Title: Oryza sativa Probable protein phosphatase 2C 70 (Os09g0558000)

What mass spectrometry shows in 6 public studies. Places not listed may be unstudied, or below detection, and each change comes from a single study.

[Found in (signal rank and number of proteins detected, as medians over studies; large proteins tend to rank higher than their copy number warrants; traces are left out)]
- anther: rank 870 of 1700 (1 study)
- leaf (Oryza sativa with Magnaporthe oryzae): rank 1200 of 2300 (1 study)
- leaf: rank 2800 of 6200 (5 studies, 880 to 4300)
- seed: rank 3000 of 6000 (1 study)